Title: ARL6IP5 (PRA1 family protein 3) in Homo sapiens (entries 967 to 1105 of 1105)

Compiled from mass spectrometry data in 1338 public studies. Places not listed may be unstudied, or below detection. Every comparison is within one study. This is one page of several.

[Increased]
- 100 nM crenolanib vs DMSO control, in extracellular vesicles secreted by human MOLM-14 acute myeloid leukemia cells: 1.4× (n=3)
- 10 nM crenolanib plus 50 nM HPI-1 vs DMSO control, in extracellular vesicles secreted by human MOLM-14 acute myeloid leukemia cells: 1.6× (n=3)
- differentiation medium vs proliferation medium, in immortalized human skeletal muscle cells (7304.1 line) in differentiation medium vs immortalized human skeletal muscle cells (7304.1 line) in proliferation medium: 1.6× (n=3)
- day 21 neural stem cells vs day 0 iPSCs, in 3D neural stem cell spheroids derived from human SBAD2 iPSCs by neural induction vs human SBAD2 induced pluripotent stem cells: 2.3× (n=5)
- day 59 duct-like organoids vs day 13 pancreatic progenitors, in pancreatic cells differentiated in vitro from human embryonic stem cell line HUES8: 1.8× (n=3)
- 5 uM brequinar (7 days) vs DMSO, in human PaTu-8902 pancreatic cancer cells: 1.5× (n=3)
- 5 uM brequinar (24 h) vs DMSO, in human PaTu-8988T pancreatic cancer cells: 1.3× (n=3)
- PC3 prostate cancer cells vs benign RWPE-1 cells, both in MEM, in human PC3 prostate cancer cells vs human RWPE-1 benign prostate epithelial cells: 1.6× (n=3)
- doxycycline-induced EWSR1-FLI1 knockdown vs untreated, in human RD-ES Ewing sarcoma cells with doxycycline-inducible EWSR1-FLI1 shRNA: 2.3× (n=3)
- day 3 vs day 0 of neuronal induction, 2D culture, in human ReNcell neural stem cells differentiated into neurons: 2× (n=2)
- day 8 vs day 0 of neuronal induction, 2D culture, in human ReNcell neural stem cells differentiated into neurons: 2.6× (n=2)
- day 18 vs day 0 of neuronal induction, 2D culture, in human ReNcell neural stem cells differentiated into neurons: 2.6× (n=2)
- day 8 vs day 0 of neuronal induction, 3D culture, in human ReNcell neural stem cells differentiated into neurons: 1.5× (n=2)
- day 18 vs day 0 of neuronal induction, 3D culture, in human ReNcell neural stem cells differentiated into neurons: 2× (n=2)
- doxycycline-induced EWSR1-FLI1 knockdown vs untreated, in human RH-1 Ewing sarcoma cells with doxycycline-inducible EWSR1-FLI1 shRNA: 1.7× (n=3)
- palbociclib 6 days vs 2 days, in human RPE1 cells arrested in G1 with palbociclib: 1.4× (n=3)
- palbociclib alone (enlarged) vs palbociclib plus Torin1 for 6 days, in human RPE1 cells arrested in G1 with palbociclib: 1.4× (n=3)
- retinoic acid (7 days) vs vehicle, in human SH-SY5Y neuroblastoma cells: 1.6× (n=3)
- FT671 vs DMSO, undifferentiated, in human SH-SY5Y neuroblastoma cells: 1.6× (n=3)
- retinoic acid in 10% FBS for 6 days vs undifferentiated, in human SH-SY5Y neuroblastoma cells: 1.6× (n=3)
- retinoic acid then retinoic acid plus TPA in 10% FBS for 6 days vs undifferentiated, in human SH-SY5Y neuroblastoma cells: 2.4× (n=3)
- 4 days vs 0 min of differentiation, in human pluripotent stem cells differentiating into cerebral organoids: 1.5× (n=4)
- 8 days vs 0 min of differentiation, in human pluripotent stem cells differentiating into cerebral organoids: 1.7× (n=4)
- FB23-2 (8 µM, 24 h) vs DMSO, in patient-derived SU-DIPGXIII diffuse midline glioma cells: 2.3× (n=3)
- hypoxia vs normoxia, both at pH 7.4, in human SW1222 colorectal cancer cells: 1.8× (n=3)
- hypoxia vs normoxia, both at pH 6.4, in human SW1222 colorectal cancer cells: 1.5× (n=3)
- PMA-differentiated M0 macrophages vs undifferentiated THP-1 monocytes, in PMA-differentiated human THP-1 macrophages vs human THP-1 cells: 2.9× (n=3)
- lytic reactivation vs latent, both UV-crosslinked, in XRNAX interphase extracts from KSHV-infected human TREx-BCBL1-RTA cells: 24× (n=2)
- 2% DMSO vs N2B27 medium without DMSO, in human naive pluripotent stem cells differentiated in 2D culture toward trophectoderm: 1.8×
- prostratin vs untreated, in human U1 promonocytic cells latently infected with HIV-1: 1.4× (n=3)
- DON plus prostratin vs untreated, in human U1 promonocytic cells latently infected with HIV-1: 1.3× (n=3)
- DON plus prostratin vs untreated, in human U937 promonocytic cells: 1.3× (n=3)
- reconditioning with whole blood vs decellularized, in tissue-engineered human veins: 5.2× (n=15)
- TA shRNA knockdown vs wild type (10 days), in human WaGa Merkel cell carcinoma cells: 1.5× (n=3)
- etoposide-resistant WERI-ETOR vs parental WERI-RB1, in human WERI-RB1 retinoblastoma cells: 2.2× (n=5)

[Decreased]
- 22Rv1 prostate cancer cells vs benign RWPE-1 cells, both in MEM, in human 22Rv1 prostate cancer cells vs human RWPE-1 benign prostate epithelial cells: 1.8× (n=3)
- EBV infection (2 days) vs uninfected, in primary B cells isolated from human peripheral blood and cultured: 1.6× (n=3)
- EBV infection (4 days) vs uninfected, in primary B cells isolated from human peripheral blood and cultured: 1.9× (n=3)
- EBV infection (7 days) vs uninfected, in primary B cells isolated from human peripheral blood and cultured: 2.2× (n=3)
- EBV infection (14 days) vs uninfected, in primary B cells isolated from human peripheral blood and cultured: 2.2× (n=3)
- EBV infection (28 days) vs uninfected, in primary B cells isolated from human peripheral blood and cultured: 1.7× (n=3)
- CHIR99021 plus IFN-gamma vs untreated, in concentrated conditioned medium of human bone marrow-derived multipotent stromal cells cultured in serum-free medium: 1.5× (n=4)
- BT-549 triple-negative breast cancer cells vs non-tumorigenic MCF-10A cells, in human BT-549 breast cancer cells vs human MCF-10A breast epithelial cells: 2.5× (n=9)
- 3D culture vs 2D culture, in human C3A hepatocellular carcinoma cells: 1.7× (n=3)
- alpha variant SARS-CoV-2 (7 days) vs not infected, in human Calu-3 lung adenocarcinoma cells: 1.3× (n=3)
- primary colorectal carcinoma vs normal adjacent mucosa, in colon tissue of patients with metastatic colorectal cancer: 2.7× (n=4)
- Torin vs DMSO, in cultured human cells (FamC set): 1.4× (n=4)
- Torin vs DMSO, in cultured human cells (FamB set): 1.4× (n=4)
- IFNα2a vs untreated, in USP18 knockout, in human HAP1 cells: quantified only in KO (n=3)
- iPSC 201B7 vs parental dermal fibroblasts, in human induced pluripotent stem cells 201B7 vs human dermal fibroblasts HDF1388 in culture: 5.7× (n=3)
- aneurysm tissue without thrombus vs control aorta, in infrarenal abdominal aorta tissue from human adults: 1.7× (n=5)
- passage 0 vs day 17 of differentiation, in human induced pluripotent stem cells differentiated into keratinocytes in culture: 2× (n=5)
- chronic BRAF-inhibitor resistant vs parental, both DMSO-treated, in human K029A melanoma cells: 1.5× (n=3)
- liver metastasis vs normal adjacent colon mucosa, in liver tissue of patients with metastatic colorectal cancer vs colon tissue of patients with metastatic colorectal cancer: 2.3× (n=4)
- large cell neuroendocrine carcinoma vs adenocarcinoma, in early-stage non-small cell lung cancer tumours: 1.4× (n=10)
- squamous cell carcinoma vs adenocarcinoma, in primary non-small cell lung tumours from patients: 1.6× (n=24)
- miR-200c knockout vs wild type, both treated with 5 µM doxorubicin for 6 h, in human MCF7 breast cancer cells: 1.5× (n=3)
- cisplatin-resistant vs cisplatin-sensitive, in human MDA-MB-231 triple-negative breast cancer cells: 1.7× (n=3)
- MDA-MB-231 triple-negative breast cancer cells vs non-tumorigenic MCF-10A cells, in human MDA-MB-231 breast cancer cells vs human MCF-10A breast epithelial cells: 2.1× (n=9)
- baicalein vs control, both stimulated with TGF-β1, in human MRC-5 lung fibroblast cells: 1.6× (n=3)
- lapatinib plus human serum vs lapatinib alone, in human SK-BR-3 breast cancer cells: 1.6× (n=2)
- periprosthetic joint infection vs non-infectious arthroplasty failure, in sonicate fluid from arthroplasty components removed at revision surgery from people: 2× (n=24)
- MZ1-resistant vs parental, in human SUM159 breast cancer cells: 1.5× (n=4)
- temozolomide for 6 days vs untreated, in human U251 glioblastoma cells under continuous temozolomide treatment: 1.6× (n=5)
- temozolomide for 21 days vs untreated, in human U251 glioblastoma cells under continuous temozolomide treatment: 1.7× (n=5)

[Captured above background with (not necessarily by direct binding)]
- HA-EDEM2 pull-down vs empty vector pull-down, in anti-HA pull-downs from human A375 melanoma cells: 32× (n=3)
- calnexin-HA pull-down vs untagged-cell pull-down, mock-infected, in anti-HA pull-downs of ER-enriched post-mitochondrial fractions from human A549 cells: 4.5× (n=6)
- biotin-labelled surface pull-down vs no-biotin control, in surface-biotinylated proteins from immortalized human astrocyte cell line: quantified only in Astro biotin (n=3)
- 6psHA pull-down vs biotin alone, in pull-downs with NeutrAvidin beads from lysates of human bone marrow stromal cells: 17× (n=5)
- GFP-RPB1 pull-down vs blocked beads, UV-irradiated wild-type cells, in GFP-Trap pull-downs from human cells expressing GFP-RPB1: 2.1× (n=4)
- TXNDC15-GFP pull-down vs control IP, in GFP pull-downs from human cultured epithelial cells: 45× (n=2)
- x-alk-IAA probe with UV vs without UV, in neutravidin pull-downs of clicked probe-labeled proteins from human epithelial cancer cells: 2.8× (n=4)
- CD47 delta TM pull-down vs control vector, in anti-HA pull-downs from human glioblastoma cells: 4.3× (n=4)
- anti-Protrudin immunoprecipitation vs no-antibody control, in immunoprecipitates from DSP-crosslinked human HCT116 cells: 3× (n=3)
- GFP-METTL9 pull-down vs GFP alone, in GFP-Trap pull-downs from human HEK-293 T-REx Flp-In cells: 12× (n=3)
- TurboID-CFTR WT pull-down vs non-transfected cells, in streptavidin pull-downs of biotinylated proteins from human HEK293 cells: quantified only in TurboID-CFTR WT (n=4)
- RAB5C-SAMM50 split-TurboID vs SAMM50 C-terminal half alone, steady state, in streptavidin pull-downs of biotinylated proteins from human HEK293 cells expressing split-TurboID constructs: quantified only in RAB5C-SAMM50 split (n=3)
- ARL6IP1-FAM134B heterodimer (V1-ARL6IP1/V2-FAM134B) pull-down vs Venus control, in GFP-Trap pull-downs from human HEK293T cells transiently expressing split-Venus constructs: quantified only in Heterodimer (n=3)
- FAM134C homodimer pull-down vs Venus fragments alone, in anti-GFP pull-downs from human HEK293T cells transiently expressing split-Venus fragments: quantified only in FAM134C homodimer (n=3)
- FAM134B BiCAP pull-down vs control vector pull-down, in anti-GFP BiCAP pull-downs from human HEK293T cells co-expressing V1 and V2 constructs: 7.9× (n=3)
- FAM134B BiCAP pull-down vs control vector pull-down, both with Torin 1, in anti-GFP BiCAP pull-downs from human HEK293T cells co-expressing V1 and V2 constructs: 5.7× (n=3)
- GPER1-APEX2 proximity labelling vs APEX2-NES control, in streptavidin pull-downs of biotinylated proteins from human HEK293T cells transiently expressing APEX2 fusion proteins: 2.4× (n=3)
- GPER1-APEX2 with estradiol vs APEX2-NES control, in streptavidin pull-downs of biotinylated proteins from human HEK293T cells transiently expressing APEX2 fusion proteins: 2.6× (n=3)
- PLD3-FLAG pull-down vs untagged PLD3 control, in anti-FLAG pull-downs from human HEK293T cells co-expressing PLD3 and FICD: 8.9× (n=3)
- TOMM22-FLAG pull-down vs empty vector pull-down, in anti-FLAG pull-downs from mitochondria of human HEK293T cells: 2.2× (n=4)
- FLAG-GAPDH pull-down vs FLAG-GFP alone, both with conjugation-defective ISG15-AA, in anti-FLAG pull-downs from human HEK293T cells co-expressing the ISG15 conjugation enzymes E1, E2 and E3: 2.1× (n=3)
- GFP-TSPN6 pull-down vs GFP alone, in anti-GFP pull-downs from human MCF-7 cells overexpressing GFP-tagged proteins vs anti-GFP pull-downs from human MCF-7 cells overexpressing GFP: 5.2× (n=4)
- IFNAR1-TurboID vs Lyn11-GFP-TurboID, both with IFN-α2 for 60 min, in streptavidin pull-downs of biotinylated proteins from human MRC-5/hTERT lung fibroblasts expressing TurboID fusions: 4.5× (n=3)
- Ac4GalNAz-labelled pull-down vs vehicle (DMSO) pull-down, in streptavidin pull-downs of newly synthesized extracellular matrix proteins from human NCI-H358 lung carcinoma cells grown in decellularized rat lung scaffolds: quantified only in scaffold Ac4GalNAz (n=3)
- surface biotinylation pull-down vs non-biotinylated control, in KMT2A-rearranged B-cell precursor acute lymphoblastic leukemia patient-derived xenograft cells isolated from spleens of NSG mice: quantified only in Biotinylated (n=11)
- PP-2 probe (5 µM) vs null probe (20 µM), in biotin-azide Neutravidin pull-downs of photo-crosslinked probe-labelled proteins from human SJSA-1 cells: 2.8× (n=4)
- Env BioID vs negative control, in BioID proximity-labelled proteins from human T-REx HEK293 cells: 13× (n=4)
- NS2A BioID vs negative control, in BioID proximity-labelled proteins from human T-REx HEK293 cells: 22× (n=3)
- NS2B BioID vs negative control, in BioID proximity-labelled proteins from human T-REx HEK293 cells: 19× (n=4)
- NS4A BioID vs negative control, in BioID proximity-labelled proteins from human T-REx HEK293 cells: 41× (n=4)
- NS4B BioID vs negative control, in BioID proximity-labelled proteins from human T-REx HEK293 cells: 25× (n=4)
- APEX2-ULK1-K46I vs APEX2 alone, both tethered to mitochondria, in APEX2 proximity-labelling streptavidin pull-downs from human U2OS Flp-In T-REx cells expressing mitochondria-anchored FRB-FIS1: 3× (n=3)
- endocytosed biotinylated capture vs control capture, normoxia, in streptavidin pull-downs from human U87MG glioma cells: 2.6× (n=3)
- endocytosed biotinylated capture vs control capture, hypoxia, in streptavidin pull-downs from human U87MG glioma cells: quantified only in Endocytosed hypoxia (n=3)

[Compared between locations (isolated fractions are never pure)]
- embryonal carcinoma cells vs foreskin fibroblasts, in Homo sapiens: 9.5× lower (n=3)
- late vs early endosomes, infected without amphotericin B, in Homo sapiens A549 cells: 1.9× lower (n=3)
- adipocyte-fraction EVs vs stromal vascular fraction EVs, in Homo sapiens extracellular vesicles: 4.1× higher (n=11)
- primary adipocytes vs stromal vascular fraction, in Homo sapiens: 2.1× higher (n=7)
- density fraction 4 (endo-lysosomal-enriched EVs) vs fraction 1 (plasma membrane-enriched EVs), in extracellular vesicles isolated by density gradient from postmortem brain tissue of individuals with Alzheimer's disease: 3.3× higher (n=8)
- density fraction 8 vs fraction 1, in extracellular vesicles isolated by density gradient from postmortem brain tissue of individuals with Alzheimer's disease: 2.4× higher (n=5)
- immune-enriched vs tumor-enriched cellular neighborhood, in archival FFPE triple-negative breast cancer tissue, laser-microdissected cellular neighborhoods: 3.2× higher (n=4)
- cancer-associated fibroblasts vs cancer cell lines, in Homo sapiens: 2.9× higher (n=3)
- membrane/organelle fraction vs cytosol, resting cells, in Homo sapiens CD4+ T cells: 5.8× higher (n=3)
- isolated cerebral vessels vs bulk cortical tissue, in cortical brain tissue of healthy adult humans: 9.9× higher (n=4)
- cortical plate vs ventricular zone, in microdissected layers of human developing neocortex: 2.3× higher (n=4, technical repeats)
- cultured fibroblasts vs cultured keratinocytes, in Homo sapiens: 2× higher (n=5)
- embryonic stem cells vs foreskin fibroblasts, in Homo sapiens: 7.2× lower (n=3)
- fibroblasts vs iPSCs, in Homo sapiens: 6.3× higher (n=3)
- foreskin fibroblasts vs H9 embryonic stem cells, in Homo sapiens: 2.3× higher (n=3)
- foreskin fibroblasts vs HS980 embryonic stem cells, in Homo sapiens: 4× higher (n=3)
- nuclear vs cytoplasmic fraction, mock-infected, in Homo sapiens foreskin fibroblasts: 5.4× lower (n=3)
- tumor cell regions vs cancer-associated fibroblast regions, in Homo sapiens: 2.1× lower (n=3)
- immortalized HCMEC/D3 cells vs primary HBMVEC, in Homo sapiens: 1.5× lower (n=3)
- nuclear fraction vs cytoplasmic fraction, in Homo sapiens HEK293F cells: 6.7× lower (n=4)
- microsomes vs cell lysate, in human HEK293T cells expressing cleavable epitope-tagged REEP5: 1.7× higher (n=3)
- microsomes vs cell lysate, in human HEK293T cells expressing cleavable epitope-tagged SEC61b: 1.4× higher (n=3)
- hepatic stellate cells vs hepatocytes, in Homo sapiens: 2.7× higher (n=3)
- HLE cells vs PH5CH hepatocytes, in Homo sapiens: 1.8× higher (n=3)
- HUVECs vs iPSCs, in Homo sapiens: 5.3× higher (n=3)
- KURAMOCHI vs OVSAHO cells, in Homo sapiens: 5.4× higher (n=6)
- KURAMOCHI vs NIHOVCAR3 cells, in Homo sapiens: 2.1× higher (n=6)
- KURAMOCHI vs CAOV3 cells, in Homo sapiens: 2.1× higher (n=6)
- CD44-negative GLAST-negative oligodendrocyte-like cells vs CD44-positive GLAST-positive astrocyte-like cells, in sorted cells of the IDH1-mutant astrocytoma-derived line LGG275 after growth factor withdrawal: 1.9× lower (n=3)
- blood vessels vs alveoli, in laser-microdissected formalin-fixed paraffin-embedded lung sections from people with idiopathic pulmonary fibrosis: 1.9× higher (n=3)
- MCF-7 vs HEK293 cells, in Homo sapiens: 2× higher (n=3)
- extracellular vesicle fraction vs soluble factor fraction, in serum-free conditioned medium of human MRC5 lung fibroblasts: 53× higher (n=5)
- nucleus vs cytosol, in human neural stem cells: 2.4× higher (n=4)
- hSYN1::dTomato+ neurons vs SOX2::EGFP+ progenitors at day 60, in Homo sapiens: 1.4× higher (n=3)
- hSYN1::dTomato+ neurons vs SOX2::EGFP+ progenitors at day 90, in Homo sapiens: 1.5× higher (n=3)
- hSYN1::dTomato+ neurons vs SOX2::EGFP+ progenitors at day 120, in Homo sapiens: 1.6× higher (n=3)
- skull vs pelvis, in Homo sapiens: 2× higher (n=15)
- fibroblast-like synoviocytes vs mesenchymal stromal cells, in Homo sapiens: 1.8× higher (n=5)

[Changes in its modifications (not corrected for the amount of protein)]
- K151 ubiquitination (diGly remnant on lysine) (O75915): CCNF knockout vs wild type, in human SH-SY5Y cells: 1.6× higher (n=4)
- K158 ubiquitination (GlyGly-Lys) (O75915): SARS-CoV-2 infection (24 h) vs mock, in human A549-ACE2 cells: 2.1× higher (n=4)